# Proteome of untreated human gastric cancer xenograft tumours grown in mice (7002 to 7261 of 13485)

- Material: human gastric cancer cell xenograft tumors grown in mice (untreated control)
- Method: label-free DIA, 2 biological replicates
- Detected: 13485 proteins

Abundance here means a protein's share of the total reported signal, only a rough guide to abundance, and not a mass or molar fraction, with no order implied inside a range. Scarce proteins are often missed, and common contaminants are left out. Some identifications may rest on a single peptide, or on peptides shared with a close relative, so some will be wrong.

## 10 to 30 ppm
- Abcb1a (ATP-dependent translocase ABCB1) from Mus musculus
- Abcf1 (ATP-binding cassette sub-family F member 1) from Mus musculus
- Acacb (Acetyl-CoA carboxylase 2) from Mus musculus
- Acy1 (Aminoacylase-1) from Mus musculus
- Adam17 (Disintegrin and metalloproteinase domain-containing protein 17) from Mus musculus
- Adss1 (Adenylosuccinate synthetase isozyme 1) from Mus musculus
- Agfg1 (Arf-GAP domain and FG repeat-containing protein 1) from Mus musculus
- AGXT2 (Alanine--glyoxylate aminotransferase 2, mitochondrial) from Homo sapiens
- APAF1 (Apoptotic protease-activating factor 1) from Homo sapiens
- APTX (Aprataxin) from Homo sapiens
- ASB9 (Ankyrin repeat and SOCS box protein 9) from Homo sapiens
- Atp1a2 (Sodium/potassium-transporting ATPase subunit alpha-2) from Mus musculus
- ATPAF1 (ATP synthase mitochondrial F1 complex assembly factor 1) from Homo sapiens
- B3GNTL1 (Queuosine-tRNA galactosyltransferase) from Homo sapiens
- BACE2 (Beta-secretase 2) from Homo sapiens
- BAK1 (Bcl-2 homologous antagonist/killer) from Homo sapiens
- BCL2L12 (Bcl-2-like protein 12) from Homo sapiens
- BICD1 (Protein bicaudal D homolog 1) from Homo sapiens
- BLOC1S6 (Biogenesis of lysosome-related organelles complex 1 subunit 6) from Homo sapiens
- BRD7 (Bromodomain-containing protein 7) from Homo sapiens
- C1GALT1C1 (C1GALT1-specific chaperone 1) from Homo sapiens
- C7 (Complement component C7) from Homo sapiens
- Camsap3 (Calmodulin-regulated spectrin-associated protein 3) from Mus musculus
- CCDC127 (Coiled-coil domain-containing protein 127) from Homo sapiens
- CCNA2 (Cyclin-A2) from Homo sapiens
- CCNY (Cyclin-Y) from Homo sapiens
- Cd163 (Scavenger receptor cysteine-rich type 1 protein M130) from Mus musculus
- CEP290 (Centrosomal protein of 290 kDa) from Homo sapiens
- CFAP97 (Cilia- and flagella-associated protein 97) from Homo sapiens
- CIC (Protein capicua homolog) from Homo sapiens
- CKM (Creatine kinase M-type) from Homo sapiens
- CLOCK (Circadian locomoter output cycles protein kaput) from Homo sapiens
- COX11 (Cytochrome c oxidase assembly protein COX11, mitochondrial) from Homo sapiens
- Cpne2 (Copine-2) from Mus musculus
- Dctn1 (Dynactin subunit 1) from Mus musculus
- DKK1 (Dickkopf-related protein 1) from Homo sapiens
- DMXL1 (DmX-like protein 1) from Homo sapiens
- DNAJB14 (DnaJ homolog subfamily B member 14) from Homo sapiens
- DNAJC16 (DnaJ homolog subfamily C member 16) from Homo sapiens
- EBAG9 (Receptor-binding cancer antigen expressed on SiSo cells) from Homo sapiens
- Eif4b (Eukaryotic translation initiation factor 4B) from Mus musculus
- ELK3 (ETS domain-containing protein Elk-3) from Homo sapiens
- Erc1 (ELKS/Rab6-interacting/CAST family member 1) from Mus musculus
- Exoc8 (Exocyst complex component 8) from Mus musculus
- EXOSC4 (Exosome complex component RRP41) from Homo sapiens
- FUT11 (GDP-fucose protein O-fucosyltransferase 4) from Homo sapiens
- FYTTD1 (UAP56-interacting factor) from Homo sapiens
- G6PC3 (Glucose-6-phosphatase 3) from Homo sapiens
- GATC (Glutamyl-tRNA(Gln) amidotransferase subunit C, mitochondrial) from Homo sapiens
- GJA1 (Gap junction alpha-1 protein) from Homo sapiens
- HPS5 (BLOC-2 complex member HPS5) from Homo sapiens
- Igsf10 (Immunoglobulin superfamily member 10) from Mus musculus
- JADE2 (E3 ubiquitin-protein ligase Jade-2) from Homo sapiens
- KATNAL1 (Katanin p60 ATPase-containing subunit A-like 1) from Homo sapiens
- Lcn2 (Neutrophil gelatinase-associated lipocalin) from Mus musculus
- LDAH (Lipid droplet-associated hydrolase) from Homo sapiens
- Lpp (Lipoma-preferred partner homolog) from Mus musculus
- LRRC8E (Volume-regulated anion channel subunit LRRC8E) from Homo sapiens
- LYRM2 (LYR motif-containing protein 2) from Homo sapiens
- MAF1 (Repressor of RNA polymerase III transcription MAF1 homolog) from Homo sapiens
- MAN2B1 (Lysosomal alpha-mannosidase) from Homo sapiens
- MAN2B2 (Epididymis-specific alpha-mannosidase) from Homo sapiens
- MAN2C1 (Alpha-mannosidase 2C1) from Homo sapiens
- MAP2K7 (Dual specificity mitogen-activated protein kinase kinase 7) from Homo sapiens
- Map7d1 (MAP7 domain-containing protein 1) from Mus musculus
- Mapk14 (Mitogen-activated protein kinase 14) from Mus musculus
- Mfap4 (Microfibril-associated glycoprotein 4) from Mus musculus
- MFSD10 (Major facilitator superfamily domain-containing protein 10) from Homo sapiens
- Mlkl (Mixed lineage kinase domain-like protein) from Mus musculus
- MLKL (Mixed lineage kinase domain-like protein) from Homo sapiens
- MMAA (Methylmalonic aciduria type A protein, mitochondrial) from Homo sapiens
- MPZL1 (Myelin protein zero-like protein 1) from Homo sapiens
- Mrpl3 (Large ribosomal subunit protein uL3m) from Mus musculus
- MTFR2 (Mitochondrial fission regulator 2) from Homo sapiens
- Mttp (Microsomal triglyceride transfer protein large subunit) from Mus musculus
- Myh3 (Myosin-3) from Mus musculus
- MYO10 (Unconventional myosin-X) from Homo sapiens
- N4BP1 (NEDD4-binding protein 1) from Homo sapiens
- NFXL1 (NF-X1-type zinc finger protein NFXL1) from Homo sapiens
- Nptn (Neuroplastin) from Mus musculus
- Ogfr (Opioid growth factor receptor) from Mus musculus
- Paox (Peroxisomal N(1)-acetyl-spermine/spermidine oxidase) from Mus musculus
- PAXIP1 (PAX-interacting protein 1) from Homo sapiens
- PAXX (Protein PAXX) from Homo sapiens
- PBXIP1 (Pre-B-cell leukemia transcription factor-interacting protein 1) from Homo sapiens
- Pdxdc1 (Pyridoxal-dependent decarboxylase domain-containing protein 1) from Mus musculus
- Phax (Phosphorylated adapter RNA export protein) from Mus musculus
- PHF1 (PHD finger protein 1) from Homo sapiens
- PIK3CG (Phosphatidylinositol 4,5-bisphosphate 3-kinase catalytic subunit gamma isoform) from Homo sapiens
- PITPNC1 (Cytoplasmic phosphatidylinositol transfer protein 1) from Homo sapiens
- Pla2g7 (Platelet-activating factor acetylhydrolase) from Mus musculus
- PNKD (Probable thioesterase PNKD) from Homo sapiens
- POMT2 (Protein O-mannosyl-transferase 2) from Homo sapiens
- PREPL (Prolyl endopeptidase-like) from Homo sapiens
- PRKAG2 (5'-AMP-activated protein kinase subunit gamma-2) from Homo sapiens
- Proc (Vitamin K-dependent protein C) from Mus musculus
- PSEN1 (Presenilin-1) from Homo sapiens
- PYCARD (Apoptosis-associated speck-like protein containing a CARD) from Homo sapiens
- Pyhin1 (Pyrin and HIN domain-containing protein 1) from Mus musculus
- R3HDM4 (R3H domain-containing protein 4) from Homo sapiens
- RAB29 (Ras-related protein Rab-7L1) from Homo sapiens
- RAD18 (E3 ubiquitin-protein ligase RAD18) from Homo sapiens
- RAMAC (RNA guanine-N7 methyltransferase activating subunit) from Homo sapiens
- Rbp4 (Retinol-binding protein 4) from Mus musculus
- RNASEH1 (Ribonuclease H1) from Homo sapiens
- Rock1 (Rho-associated protein kinase 1) from Mus musculus
- Rplp1 (Large ribosomal subunit protein P1) from Mus musculus
- RTN1 (Reticulon-1) from Homo sapiens
- RTN4IP1 (NAD(P)H oxidoreductase RTN4IP1, mitochondrial) from Homo sapiens
- S100a11 (Protein S100-A11) from Mus musculus
- S100A4 (Protein S100-A4) from Homo sapiens
- SDK1 (Protein sidekick-1) from Homo sapiens
- Sec23b (Protein transport protein Sec23B) from Mus musculus
- Sfxn1 (Sideroflexin-1) from Mus musculus
- SIRT3 (NAD-dependent protein deacetylase sirtuin-3, mitochondrial) from Homo sapiens
- Slc28a2 (Sodium/nucleoside cotransporter 2) from Mus musculus
- Slc30a5 (Proton-coupled zinc antiporter SLC30A5) from Mus musculus
- SLC38A10 (Solute carrier family 38 member 10) from Homo sapiens
- SLC43A3 (Equilibrative nucleobase transporter 1) from Homo sapiens
- Slk (STE20-like serine/threonine-protein kinase) from Mus musculus
- Snx30 (Sorting nexin-30) from Mus musculus
- SPARC (SPARC) from Homo sapiens
- SPG11 (Spatacsin) from Homo sapiens
- SRGAP1 (SLIT-ROBO Rho GTPase-activating protein 1) from Homo sapiens
- Stambp (STAM-binding protein) from Mus musculus
- STARD13 (StAR-related lipid transfer protein 13) from Homo sapiens
- STN1 (CST complex subunit STN1) from Homo sapiens
- Strap (Serine-threonine kinase receptor-associated protein) from Mus musculus
- SVIP (Small VCP/p97-interacting protein) from Homo sapiens
- Sypl1 (Synaptophysin-like protein 1) from Mus musculus
- TAF8 (Transcription initiation factor TFIID subunit 8) from Homo sapiens
- THEM6 (Protein THEM6) from Homo sapiens
- Timm13 (Mitochondrial import inner membrane translocase subunit Tim13) from Mus musculus
- Timp1 (Metalloproteinase inhibitor 1) from Mus musculus
- TLCD3A (TLC domain-containing protein 3A) from Homo sapiens
- Tm9sf4 (Transmembrane 9 superfamily member 4) from Mus musculus
- TMEM230 (Transmembrane protein 230) from Homo sapiens
- TOP1MT (DNA topoisomerase I, mitochondrial) from Homo sapiens
- TRABD (TraB domain-containing protein) from Homo sapiens
- Trip12 (E3 ubiquitin-protein ligase TRIP12) from Mus musculus
- TSPAN4 (Tetraspanin-4) from Homo sapiens
- TULP3 (Tubby-related protein 3) from Homo sapiens
- ULK3 (Serine/threonine-protein kinase ULK3) from Homo sapiens
- Unc45b (Protein unc-45 homolog B) from Mus musculus
- Uros (Uroporphyrinogen-III synthase) from Mus musculus
- Vwa8 (von Willebrand factor A domain-containing protein 8) from Mus musculus
- Wdr45 (WD repeat domain phosphoinositide-interacting protein 4) from Mus musculus
- Xpnpep3 (Xaa-Pro aminopeptidase 3) from Mus musculus
- YRDC (Threonylcarbamoyl-AMP synthase) from Homo sapiens
- ZBTB33 (Transcriptional regulator Kaiso) from Homo sapiens
- ZBTB7A (Zinc finger and BTB domain-containing protein 7A) from Homo sapiens
- ZNF280C (Zinc finger protein 280C) from Homo sapiens
- Zw10 (Centromere/kinetochore protein zw10 homolog) from Mus musculus

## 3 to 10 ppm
- Abca6 (ATP-binding cassette sub-family A member 6) from Mus musculus
- ABCB10 (ATP-binding cassette sub-family B member 10, mitochondrial) from Homo sapiens
- ACAD10 (Acyl-CoA dehydrogenase family member 10) from Homo sapiens
- ACAD11 (Acyl-CoA dehydrogenase family member 11) from Homo sapiens
- ALG14 (UDP-N-acetylglucosamine transferase subunit ALG14) from Homo sapiens
- Ankle2 (Ankyrin repeat and LEM domain-containing protein 2) from Mus musculus
- Apod (Apolipoprotein D) from Mus musculus
- Arg1 (Arginase-1) from Mus musculus
- ARHGAP21 (Rho GTPase-activating protein 21) from Homo sapiens
- ARHGEF7 (Rho guanine nucleotide exchange factor 7) from Homo sapiens
- Atp6v1g1 (V-type proton ATPase subunit G 1) from Mus musculus
- CCDC137 (Coiled-coil domain-containing protein 137) from Homo sapiens
- Cd200 (OX-2 membrane glycoprotein) from Mus musculus
- Cd2ap (CD2-associated protein) from Mus musculus
- CDC6 (Cell division control protein 6 homolog) from Homo sapiens
- CDYL (Chromodomain Y-like protein) from Homo sapiens
- Ciapin1 (Anamorsin) from Mus musculus
- CNOT11 (CCR4-NOT transcription complex subunit 11) from Homo sapiens
- COA1 (Cytochrome c oxidase assembly factor 1 homolog) from Homo sapiens
- COL1A2 (Collagen alpha-2(I) chain) from Homo sapiens
- CRTC2 (CREB-regulated transcription coactivator 2) from Homo sapiens
- Cryl1 (Lambda-crystallin homolog) from Mus musculus
- Crym (Ketimine reductase mu-crystallin) from Mus musculus
- Cst3 (Cystatin-C) from Mus musculus
- DNASE2 (Deoxyribonuclease-2-alpha) from Homo sapiens
- DYNC2I2 (Cytoplasmic dynein 2 intermediate chain 2) from Homo sapiens
- ECSIT (Evolutionarily conserved signaling intermediate in Toll pathway, mitochondrial) from Homo sapiens
- Efemp1 (EGF-containing fibulin-like extracellular matrix protein 1) from Mus musculus
- Eif5b (Eukaryotic translation initiation factor 5B) from Mus musculus
- ELP5 (Elongator complex protein 5) from Homo sapiens
- Emilin1 (EMILIN-1) from Mus musculus
- EPHX4 (Epoxide hydrolase 4) from Homo sapiens
- EYA3 (Protein phosphatase EYA3) from Homo sapiens
- Fam114a2 (Protein FAM114A2) from Mus musculus
- FBXL18 (F-box/LRR-repeat protein 18) from Homo sapiens
- FBXO30 (F-box only protein 30) from Homo sapiens
- FBXW9 (F-box/WD repeat-containing protein 9) from Homo sapiens
- Fkbp9 (Peptidyl-prolyl cis-trans isomerase FKBP9) from Mus musculus
- GAS2L1 (GAS2-like protein 1) from Homo sapiens
- Gbp5 (Guanylate-binding protein 5) from Mus musculus
- GPATCH8 (G patch domain-containing protein 8) from Homo sapiens
- H2-DMa (Class II histocompatibility antigen, M alpha chain) from Mus musculus
- HPS3 (BLOC-2 complex member HPS3) from Homo sapiens
- HSD17B7 (3-keto-steroid reductase/17-beta-hydroxysteroid dehydrogenase 7) from Homo sapiens
- Hyi (Putative hydroxypyruvate isomerase) from Mus musculus
- Iars1 (Isoleucine--tRNA ligase, cytoplasmic) from Mus musculus
- Ifi30 (Gamma-interferon-inducible lysosomal thiol reductase) from Mus musculus
- IFT22 (Intraflagellar transport protein 22 homolog) from Homo sapiens
- IGFN1 (Immunoglobulin-like and fibronectin type III domain-containing protein 1) from Homo sapiens
- INO80C (INO80 complex subunit C) from Homo sapiens
- INPP4A (Inositol polyphosphate-4-phosphatase type I A) from Homo sapiens
- INTS6 (Integrator complex subunit 6) from Homo sapiens
- IQSEC1 (IQ motif and SEC7 domain-containing protein 1) from Homo sapiens
- ITGB3 (Integrin beta-3) from Homo sapiens
- KIF14 (Kinesin-like protein KIF14) from Homo sapiens
- Lama2 (Laminin subunit alpha-2) from Mus musculus
- LENG8 (Leukocyte receptor cluster member 8) from Homo sapiens
- Lonp1 (Lon protease homolog, mitochondrial) from Mus musculus
- MBD1 (Methyl-CpG-binding domain protein 1) from Homo sapiens
- Mbl2 (Mannose-binding protein C) from Mus musculus
- Mndal (Myeloid cell nuclear differentiation antigen-like protein) from Mus musculus
- Mpc1 (Mitochondrial pyruvate carrier 1) from Mus musculus
- MRPS18C (Small ribosomal subunit protein bS18m) from Homo sapiens
- Mrps22 (Small ribosomal subunit protein mS22) from Mus musculus
- NCKIPSD (NCK-interacting protein with SH3 domain) from Homo sapiens
- NDUFAF1 (Complex I intermediate-associated protein 30, mitochondrial) from Homo sapiens
- Ndufs8 (NADH dehydrogenase [ubiquinone] iron-sulfur protein 8, mitochondrial) from Mus musculus
- OTUD7B (OTU domain-containing protein 7B) from Homo sapiens
- PAN2 (PAN2-PAN3 deadenylation complex catalytic subunit PAN2) from Homo sapiens
- PHACTR4 (Phosphatase and actin regulator 4) from Homo sapiens
- PHC3 (Polyhomeotic-like protein 3) from Homo sapiens
- PHLDA1 (Pleckstrin homology-like domain family A member 1) from Homo sapiens
- PIAS1 (E3 SUMO-protein ligase PIAS1) from Homo sapiens
- PIP4P1 (Type 1 phosphatidylinositol 4,5-bisphosphate 4-phosphatase) from Homo sapiens
- PMM1 (Phosphomannomutase 1) from Homo sapiens
- PRKAA2 (5'-AMP-activated protein kinase catalytic subunit alpha-2) from Homo sapiens
- PSRC1 (Proline/serine-rich coiled-coil protein 1) from Homo sapiens
- PTRH1 (Peptidyl-tRNA hydrolase) from Homo sapiens
- Rpl5 (Large ribosomal subunit protein uL18) from Mus musculus
- S100A3 (Protein S100-A3) from Homo sapiens
- SBF1 (Myotubularin-related protein 5) from Homo sapiens
- SEMA3C (Semaphorin-3C) from Homo sapiens
- SEPHS2 (Selenide, water dikinase 2) from Homo sapiens
- Serpine2 (Glia-derived nexin) from Mus musculus
- Sfpq (Splicing factor, proline- and glutamine-rich) from Mus musculus
- SHFL (Shiftless antiviral inhibitor of ribosomal frameshifting protein) from Homo sapiens
- SHKBP1 (SH3KBP1-binding protein 1) from Homo sapiens
- Snrk (SNF-related serine/threonine-protein kinase) from Mus musculus
- SNX24 (Sorting nexin-24) from Homo sapiens
- Sqstm1 (Sequestosome-1) from Mus musculus
- STC1 (Stanniocalcin-1) from Homo sapiens
- STOM (Stomatin) from Homo sapiens
- TENT4B (Terminal nucleotidyltransferase 4B) from Homo sapiens
- TERF1 (Telomeric repeat-binding factor 1) from Homo sapiens
- TGS1 (Trimethylguanosine synthase) from Homo sapiens
- Timm50 (Mitochondrial import inner membrane translocase subunit TIM50) from Mus musculus
- TMTC3 (Protein O-mannosyl-transferase TMTC3) from Homo sapiens
- Tmx3 (Protein disulfide-isomerase TMX3) from Mus musculus
- TRAF6 (TNF receptor-associated factor 6) from Homo sapiens
- Trim14 (Tripartite motif-containing protein 14) from Mus musculus
- Trip10 (Cdc42-interacting protein 4) from Mus musculus
- TTC21B (Tetratricopeptide repeat protein 21B) from Homo sapiens
- TVP23C/TVP23B (Golgi apparatus membrane protein TVP23 homolog C) from Homo sapiens
- Uba5 (Ubiquitin-like modifier-activating enzyme 5) from Mus musculus
- YEATS2 (YEATS domain-containing protein 2) from Homo sapiens
- ZNF318 (Zinc finger protein 318) from Homo sapiens
- ZNF830 (Zinc finger protein 830) from Homo sapiens